PE O-16:0_22:5

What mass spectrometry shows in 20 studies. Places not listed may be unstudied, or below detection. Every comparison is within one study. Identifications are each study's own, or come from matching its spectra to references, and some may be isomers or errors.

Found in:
- blood plasma (Homo sapiens) [3 studies]
- MIA PaCa-2 cells (Homo sapiens) [2 studies]
- liver (Mus musculus) [2 studies]
- skeletal muscle (Danio rerio) [1 study]
- K562 cells (Homo sapiens) [1 study]
- tongue (Homo sapiens) [1 study]
- U2OS cells (Homo sapiens) [1 study]
- MCF-7 cells (Homo sapiens) [1 study]
- T-47D cells (Homo sapiens) [1 study]
- A549 cells (Homo sapiens) [1 study]
- dorsolateral prefrontal cortex (Homo sapiens) [1 study]
- adrenal gland (Mus musculus) [1 study]
- small intestine (Mus musculus) [1 study]
- testis (Mus musculus) [1 study]
- bone marrow-derived macrophages (Mus musculus) [1 study]
- spleen (Myotis lucifugus) [1 study]
- spleen (Myotis lucifugus with Pseudogymnoascus destructans) [1 study]
- white adipose tissue (Myotis lucifugus) [1 study]
- heart (Rattus norvegicus) [1 study]

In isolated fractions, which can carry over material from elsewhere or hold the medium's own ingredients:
- heart, mitochondria (Mus musculus) [1 study]

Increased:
- human MCF-7 breast cancer cells; giredestrant (1 nM, 7 days) vs DMSO: 2.8x (n=4)
- human MCF-7 breast cancer cells; palbociclib (200 nM, 7 days) vs DMSO: 1.6x (n=4)
- human MCF-7 breast cancer cells; giredestrant plus palbociclib (7 days) vs DMSO: 4.3x (n=4)
- human T-47D breast cancer cells; giredestrant (1 nM, 7 days) vs DMSO: 1.9x (n=4)
- human T-47D breast cancer cells; palbociclib (200 nM, 7 days) vs DMSO: 2.2x (n=4)
- human T-47D breast cancer cells; giredestrant plus palbociclib (7 days) vs DMSO: 2.2x (n=4)

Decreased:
- human A549 lung cancer cells with doxycycline-inducible NRF2 shRNA and rescue construct; doxycycline vs no doxycycline, full-length NRF2 construct: 1.8x (n=4)
- human A549 lung cancer cells with doxycycline-inducible NRF2 shRNA and rescue construct; full-length NRF2 vs luciferase construct, both with doxycycline: 1.6x (n=4)
- testis of 8-10 week old male C57BL/6J mice; Fads2 knockout vs wild type: 6.8x (n=3)